Homo sapiens Single-stranded DNA-binding protein, mitochondrial (SSBP1) (entries 1 to 241 of 1206)

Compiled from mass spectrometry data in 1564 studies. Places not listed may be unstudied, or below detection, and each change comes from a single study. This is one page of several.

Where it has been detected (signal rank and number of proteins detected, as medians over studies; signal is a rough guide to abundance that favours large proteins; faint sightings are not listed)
imBMEP-A cells	rank 82 of 3500 (1 study)
CD4+ CAR-T cells	rank 120 of 5100 (1 study)
rectal cancer	rank 110 of 4000 (1 study)
SW1463 cells	rank 170 of 8600 (1 study)
CuFi-5 cells	rank 120 of 3700 (1 study)
LGG275 astrocytoma cells	rank 150 of 5300 (1 study)
skin tumor	rank 170 of 6500 (1 study)
motor cortex	rank 120 of 3000 (1 study)
SK-MEL-2 cells	rank 200 of 6600 (1 study)
pancreatic cancer cells	rank 200 of 6300 (3 studies, 170 to 2100)
OVSAHO cells	rank 180 of 5000 (1 study)
kidney tubules	rank 180 of 5000 (1 study)
iPSC-derived dopaminergic neurons	rank 250 of 8800 (1 study)
mobilized peripheral blood CD34+ cells	rank 240 of 8300 (1 study)
HD-MB03 cells	rank 180 of 4300 (2 studies, 110 to 250)
Calu-3 cells	rank 240 of 7400 (2 studies, 230 to 250)
KMS-34 cells	rank 190 of 4700 (1 study)
occipital artery	rank 180 of 4200 (1 study)
temporal artery	rank 190 of 4200 (1 study)
lung adenocarcinoma cells	rank 220 of 5600 (3 studies, 180 to 620)
IMR-90 cells	rank 260 of 7500 (1 study)
Expi293F cells	rank 180 of 3400 (1 study)
induced hepatocytes	rank 240 of 5900 (1 study)
leukemic stem/progenitor cells	rank 280 of 7800 (1 study)
skin-derived mast cells	rank 210 of 4100 (1 study)
A375R cells	rank 240 of 5600 (1 study)
HMy2.C1R cells	rank 290 of 7700 (1 study)
NCI-H23 cells	rank 240 of 5400 (2 studies, 120 to 360)
prostate cancer cells	rank 280 of 7100 (3 studies, 86 to 530)
SK-N-BE(2) cells	rank 270 of 6600 (2 studies, 110 to 430)
patient-derived glioblastoma cells	rank 220 of 4100 (1 study)
H441 cells	rank 300 of 7600 (3 studies, 250 to 550)
RD cells	rank 310 of 7700 (2 studies, 290 to 340)
MM.1S cells	rank 270 of 5600 (8 studies, middle half 240 to 500)
OVCAR-8 cells	rank 280 of 6000 (3 studies, 280 to 750)
intrahepatic cholangiocarcinoma cell lines	rank 190 of 2700 (1 study)
H460 cells	rank 260 of 4800 (2 studies, 240 to 270)
T-REx-293 cells	rank 320 of 7100 (2 studies, 120 to 510)
KM12C cells	rank 310 of 6800 (1 study)
pericytes (Homo sapiens with Severe acute respiratory syndrome coronavirus 2)	rank 310 of 6500 (1 study)
teratoma	rank 230 of 3400 (1 study)
cultured cancer cells	rank 360 of 8300 (1 study)
hematopoietic stem cells	rank 240 of 3500 (1 study)
22Rv1 cells	rank 300 of 5100 (9 studies, middle half 250 to 320)
limbal epithelial stem cells	rank 270 of 4100 (1 study)
U251 cells	rank 320 of 5400 (3 studies, 220 to 450)
MDA-MB-415 cells	rank 270 of 4000 (1 study)
KM12SM cells	rank 350 of 6700 (1 study)
H1975 cells	rank 240 of 3000 (1 study)
SW620 cells	rank 310 of 5000 (6 studies, 210 to 690)
SU.86.86 cells	rank 390 of 7900 (1 study)
iPSC-derived endothelial cells	rank 360 of 6700 (1 study)
MD55A3 cells	rank 390 of 7700 (1 study)
melanoma tumor	rank 230 of 2700 (1 study)
HSC-6 cells	rank 260 of 3200 (1 study)
mammary xenograft tumor (Homo sapiens with Mus musculus)	rank 410 of 8100 (1 study)
brainstem	rank 290 of 4000 (1 study)
sperm	rank 240 of 2600 (9 studies, middle half 82 to 340)
SH-SY5Y cells	rank 390 of 7100 (16 studies, middle half 260 to 610)
pericytes (Homo sapiens with Human immunodeficiency virus 1 with Severe acute respiratory syndrome coronavirus 2)	rank 380 of 6500 (1 study)
entorhinal cortex	rank 330 of 4800 (1 study)
ChiPS4 cells	rank 290 of 3900 (1 study)
BeWo b30 cells	rank 300 of 4000 (1 study)
germinal vesicle oocytes	rank 380 of 6000 (1 study)
RPMI-8226 cells	rank 340 of 4900 (3 studies, 140 to 370)
low-grade serous ovarian carcinoma cell lines	rank 360 of 5500 (1 study)
iPSC-derived cardioids	rank 330 of 4600 (1 study)
MEG-01 cells	rank 420 of 7300 (2 studies, 380 to 460)
BT-20 cells	rank 390 of 6000 (2 studies, 230 to 540)
olfactory mucosa	rank 290 of 3300 (1 study)
trophectoderm-like cells	rank 460 of 8600 (1 study)
prostate cancer organoids	rank 420 of 7100 (1 study)
SCC-25 cells	rank 290 of 3300 (1 study)
OVCAR-3 cells	rank 440 of 7300 (3 studies, 250 to 4800)
gingival fibroblasts (Homo sapiens with Human alphaherpesvirus 1)	rank 370 of 5200 (1 study)
2-cell embryo	rank 400 of 6100 (1 study)
OMM2.5 cells	rank 300 of 3400 (1 study)
intracellular in epithelial cells (Pseudomonas aeruginosa with Homo sapiens)	rank 340 of 4200 (1 study)
RCC4 cells	rank 410 of 6300 (1 study)
BEAS-2B cells	rank 370 of 5100 (2 studies, 250 to 500)
EA.hy926 cells	rank 460 of 7900 (2 studies, 440 to 480)
double-positive cells	rank 400 of 5800 (1 study)
A375 cells	rank 400 of 5800 (15 studies, middle half 290 to 690)
HEK293T cells	rank 380 of 5200 (47 studies, middle half 230 to 640)
neurons	rank 400 of 5800 (1 study)
SaOS-2 cells	rank 390 of 5400 (2 studies, 140 to 630)
amniotic fluid cells	rank 280 of 2700 (1 study)
Calu-3 cells (Homo sapiens with Severe acute respiratory syndrome coronavirus 2)	rank 460 of 7400 (4 studies, 250 to 1200)
iPSC-derived astrocytes	rank 440 of 6800 (4 studies, 180 to 720)
KURAMOCHI cells	rank 380 of 5100 (1 study)
pancreatic cancer cell lines	rank 320 of 3500 (1 study)
EBC-1 cells	rank 380 of 5000 (2 studies, 190 to 570)
thoracic aorta	rank 440 of 6800 (1 study)
OPM-2 cells	rank 490 of 8100 (1 study)
embryonic stem cells	rank 460 of 7100 (6 studies, 250 to 2000)
CD3+ T cells	rank 300 of 3100 (1 study)
neural stem cells	rank 500 of 8400 (2 studies, 490 to 510)
differentiated neural progenitor cells	rank 420 of 5900 (1 study)
AMO-1 cells	rank 340 of 3900 (2 studies, 160 to 520)
K562 cells	rank 420 of 5900 (23 studies, middle half 200 to 720)
conventional CD4+ T cells	rank 300 of 3000 (1 study)
transplanted colon organoids	rank 380 of 4700 (1 study)
PANC-1 and stellate cell co-culture	rank 260 of 2200 (1 study)
perirhinal cortex	rank 390 of 4900 (1 study)
induced pluripotent stem cells	rank 470 of 7000 (20 studies, middle half 370 to 870)
mammary epithelial and breast cancer cell lines	rank 370 of 4300 (1 study)
Huh7 xenograft tumor (Homo sapiens with Mus musculus)	rank 380 of 4400 (1 study)
293T cells (Homo sapiens with Severe acute respiratory syndrome coronavirus 2)	rank 490 of 7600 (1 study)
T cells	rank 350 of 3700 (7 studies, 290 to 530)
AML blasts	rank 430 of 5800 (2 studies, 170 to 690)
293T cells	rank 490 of 7600 (1 study)
gastric cancer cell lines	rank 490 of 7500 (1 study)
HL-60 cells	rank 420 of 5400 (5 studies, 400 to 1600)
pancreatic ductal adenocarcinoma xenograft (Homo sapiens with Mus musculus)	rank 300 of 2800 (1 study)
TT cells	rank 520 of 8100 (1 study)
iPSC-derived podocytes	rank 340 of 3400 (1 study)
hCMEC/D3 cells	rank 430 of 5500 (2 studies, 350 to 500)
NT2 cells	rank 450 of 6100 (2 studies, 400 to 500)
Huh7 cells	rank 490 of 7200 (11 studies, middle half 400 to 900)
regulatory T cells	rank 320 of 3100 (1 study)
LUHMES cells	rank 400 of 4700 (2 studies, 390 to 410)
A2780 cells	rank 460 of 6100 (4 studies, 350 to 810)
endothelial colony forming cells	rank 540 of 8300 (1 study)
MOLT-4 cells	rank 440 of 5600 (2 studies, 260 to 620)
VCaP cells	rank 470 of 6300 (2 studies, 330 to 600)
NCI-H2030 cells	rank 440 of 5600 (2 studies, 380 to 500)
soleus muscle	rank 400 of 4700 (2 studies, 240 to 570)
NCI-H1975 cells	rank 440 of 5500 (2 studies)
epidermal keratinocytes	rank 320 of 2900 (3 studies, 230 to 360)
skin organoid epidermis	rank 500 of 7100 (1 study)
NUGC-4 cells	rank 290 of 2300 (1 study)
gingival epithelial cells	rank 200 of 1100 (1 study)
Ramos cells	rank 400 of 4500 (5 studies, 330 to 770)
bone marrow leukemic blasts	rank 280 of 2200 (1 study)
pericytes	rank 490 of 6500 (1 study)
cholangiocytes	rank 530 of 7500 (1 study)
CD4+ T cells	rank 440 of 5200 (4 studies, 240 to 600)
CD8+ CAR-T cells	rank 490 of 6400 (1 study)
LX-2 cells	rank 530 of 7300 (2 studies, 270 to 790)
DAOY cells	rank 480 of 5900 (2 studies, 120 to 840)
melanoma	rank 530 of 7300 (3 studies, 270 to 1700)
A1847 cells	rank 420 of 4400 (1 study)
myocardium	rank 330 of 2800 (1 study)
stem cell-derived islets	rank 430 of 4700 (1 study)
CD8+ T cell clones	rank 340 of 2800 (1 study)
A549-hACE2 cells (Homo sapiens with Severe acute respiratory syndrome coronavirus 2)	rank 520 of 6700 (1 study)
SK-N-BE(2)-C cells	rank 430 of 4700 (1 study)
brain organoids (Homo sapiens with Oropouche virus)	rank 460 of 5200 (1 study)
differentiated neurons	rank 360 of 3200 (1 study)
intervertebral disc (Homo sapiens with Mycobacterium tuberculosis)	rank 240 of 1400 (1 study)
bone marrow	rank 400 of 3800 (2 studies, 320 to 480)
bone marrow plasma cells	rank 450 of 4900 (2 studies, 64 to 840)
A549-hACE2 cells	rank 530 of 6700 (1 study)
hepatocyte-like cells	rank 370 of 3300 (1 study)
colon goblet cells	rank 530 of 6800 (1 study)
BT-474 cells	rank 490 of 5800 (4 studies, 280 to 1400)
osteosarcoma cells	rank 550 of 7100 (1 study)
iPSC-derived cardiac cells	rank 540 of 6800 (1 study)
MNT-1 cells	rank 490 of 5800 (2 studies, 320 to 670)
colorectal adenoma	rank 470 of 5200 (2 studies, 330 to 610)
Ewing sarcoma xenograft tumors (Homo sapiens with Mus musculus)	rank 490 of 5600 (1 study)
iPSC-derived microglia	rank 460 of 4800 (4 studies, 210 to 1100)
Huh7 cells (Homo sapiens with SARS coronavirus)	rank 530 of 6500 (1 study)
LP-1 cells	rank 600 of 8100 (1 study)
peripheral blood mononuclear cells	rank 510 of 5900 (5 studies, 140 to 2600)
SK-MEL-147 cells	rank 590 of 8000 (1 study)
urothelial cells	rank 580 of 7500 (1 study)
MCF10A cells	rank 390 of 3400 (11 studies, middle half 260 to 560)
B cells	rank 360 of 2900 (3 studies, 200 to 1600)
Ewing sarcoma cells	rank 570 of 7300 (1 study)
skeletal muscle organoids	rank 200 of 920 (1 study)
A549-ACE2 cells (Homo sapiens with Severe acute respiratory syndrome coronavirus 2)	rank 510 of 5700 (3 studies, 480 to 970)
epithelial cells	rank 360 of 2900 (1 study)
pancreatic duct-like organoids	rank 480 of 5200 (2 studies, 460 to 510)
MCF7 cells	rank 440 of 4200 (37 studies, middle half 320 to 870)
embryo	rank 230 of 1200 (1 study)
induced neurons	rank 520 of 5900 (5 studies, 110 to 2200)
urothelial cells (Homo sapiens with BK polyomavirus)	rank 590 of 7500 (1 study)
peripheral blood AML blasts	rank 500 of 5500 (1 study)
vertebral bone marrow	rank 190 of 760 (1 study)
SK-N-SH cells (Homo sapiens with Severe acute respiratory syndrome coronavirus 2)	rank 460 of 4600 (1 study)
Huh7 cells (Homo sapiens with MERS coronavirus)	rank 570 of 6900 (1 study)
adrenal gland	rank 540 of 6300 (3 studies, 240 to 1700)
RS4;11 cells	rank 520 of 5800 (1 study)
H1688 cells	rank 320 of 2200 (1 study)
jejunal enteroids	rank 560 of 6700 (1 study)
HEK293 cells	rank 500 of 5300 (54 studies, middle half 330 to 690)
Panc-1 cells	rank 520 of 5600 (8 studies, middle half 370 to 790)
Huh1 cells	rank 530 of 5900 (2 studies, 180 to 870)
SW480 cells	rank 560 of 6500 (9 studies, middle half 400 to 650)
maternal-fetal contact region	rank 240 of 1200 (1 study)
HBLAK cells	rank 340 of 2400 (1 study)
HT-1080 cells	rank 490 of 5000 (5 studies, 240 to 1000)
SNU-387 cells	rank 550 of 6300 (2 studies, 190 to 920)
SK-N-BE(2) cells (Homo sapiens with Human alphaherpesvirus 3)	rank 520 of 5600 (1 study)
SF188 cells	rank 370 of 2800 (1 study)
skull	rank 450 of 4200 (2 studies, 400 to 510)
vertebra	rank 530 of 5700 (1 study)
ReN-derived astrocytes	rank 340 of 2300 (1 study)
iPSC-derived cardiomyocytes	rank 480 of 4600 (8 studies, middle half 400 to 530)
GAMG cells	rank 590 of 7000 (2 studies)
CA1 region of hippocampus	rank 520 of 5300 (1 study)
ventricular zone	rank 360 of 2600 (1 study)
Purkinje cells	rank 420 of 3400 (1 study)
NCH82 cells	rank 360 of 2600 (1 study)
chronic lymphocytic leukemia cells	rank 440 of 3800 (3 studies, 91 to 500)
A549-ACE2 cells	rank 540 of 5700 (3 studies, 450 to 910)
HCC1937 cells	rank 460 of 4100 (1 study)
CD4+CCR6+ T cells	rank 510 of 5000 (1 study)
RH36 cells	rank 470 of 4300 (1 study)
LNCaP AI cells	rank 600 of 6700 (1 study)
choroid plexus organoids	rank 580 of 6300 (1 study)
H1299 cells	rank 620 of 7300 (3 studies, 57 to 1300)
451Lu cells	rank 460 of 4000 (1 study)
colon cancer cells	rank 570 of 6100 (1 study)
liver metastasis	rank 610 of 7000 (1 study)
articular chondrocytes	rank 620 of 7200 (1 study)
MV4-11 cells	rank 580 of 6300 (6 studies, 350 to 940)
HAP1 cells	rank 610 of 7000 (12 studies, middle half 420 to 1300)
iPSC-derived skeletal muscle cells	rank 250 of 1200 (1 study)
hepatic progenitor cells	rank 430 of 3400 (1 study)
PSN1 cells	rank 700 of 8900 (1 study)
A431 cells	rank 580 of 6200 (4 studies, 190 to 850)
N/TERT-1 keratinocytes	rank 610 of 6900 (1 study)
BLM cells	rank 650 of 7700 (1 study)
iPSC-derived neurons	rank 610 of 6800 (6 studies, 300 to 780)
Merkel cell carcinoma xenograft tumor (Homo sapiens with Mus musculus)	rank 770 of 11000 (1 study)
peripheral blood leukemia cells	rank 560 of 5600 (3 studies, 560 to 920)
intestinal organoid monolayers (Homo sapiens with microbial community)	rank 600 of 6300 (1 study)
PLB-985 cells	rank 580 of 5900 (1 study)
bladder cancer cell lines	rank 530 of 4900 (1 study)
A549 cells (Homo sapiens with Human adenovirus C serotype 5)	rank 570 of 5600 (1 study)
blastocyst	rank 580 of 5800 (1 study)
astrocytes	rank 480 of 4000 (3 studies, 440 to 980)
cortical plate	rank 380 of 2600 (1 study)
ES-2 cells	rank 530 of 4800 (1 study)
VL-17A cells	rank 590 of 6100 (1 study)
A549 cells (Homo sapiens with Influenza A virus)	rank 640 of 7100 (4 studies, 330 to 890)
testicular peritubular cells	rank 390 of 2600 (2 studies, 360 to 410)
lymphoma cell lines	rank 730 of 9100 (1 study)
A549 cells	rank 600 of 6200 (28 studies, middle half 480 to 840)